## Bacteroides thetaiotaomicron BT_2207 – tRNA threonylcarbamoyladenosine biosynthesis protein TsaE (t(6)A37 threonylcarbamoyladenosine biosynthesis protein TsaE) [Q8A5N1]

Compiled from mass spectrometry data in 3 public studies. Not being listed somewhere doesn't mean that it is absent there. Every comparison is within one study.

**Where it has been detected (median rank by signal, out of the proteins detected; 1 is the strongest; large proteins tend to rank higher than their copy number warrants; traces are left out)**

cultured cells — rank 410 of 2000 (3 studies, 350 to 840)
cultured cells (Bacteroides thetaiotaomicron with Agathobacter rectalis) — rank 540 of 2000 (1 study)

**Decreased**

Bacteroides thetaiotaomicron VPI-5482 cultures in minimal medium; egg-white protein vs glucose as sole carbon source: 2.2x (n=3)
Bacteroides thetaiotaomicron VPI-5482 cultures in minimal medium; mucin vs glucose as sole carbon source: 2.5x (n=3)
Bacteroides thetaiotaomicron VPI-5482 cultures in minimal medium; soy protein vs glucose as sole carbon source: 2.9x (n=3)
Bacteroides thetaiotaomicron VPI-5482 cultures in minimal medium; yeast protein vs glucose as sole carbon source: 3x (n=3)